**Arabidopsis thaliana BIA1, BAHD acyltransferase BIA1 [O23393]**

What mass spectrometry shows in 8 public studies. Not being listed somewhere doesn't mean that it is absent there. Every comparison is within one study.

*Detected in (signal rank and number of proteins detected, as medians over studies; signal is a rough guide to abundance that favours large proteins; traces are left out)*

root  #3000 of 6200 (4 studies, 1400 to 4700)
seedling  #3500 of 5400 (2 studies, 2900 to 4100)

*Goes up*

nitrogen starvation vs control with nitrogen — Arabidopsis thaliana Col-0 plants — 2.7x (n=4)
nitrogen starvation vs control with nitrogen, in atg5 knockout — Arabidopsis thaliana plants — 1.9x (n=4)
nitrogen starvation vs control with nitrogen, in atg7 knockout — Arabidopsis thaliana plants — 2.3x (n=4)
nitrogen starvation vs control with nitrogen, in atg8 nine-gene mutant — Arabidopsis thaliana plants — 1.9x (n=4)

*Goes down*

lon1-1 mutant vs wild type Col-0 — 8-day-old dark-grown seedlings of Arabidopsis thaliana — 3.4x (n=3)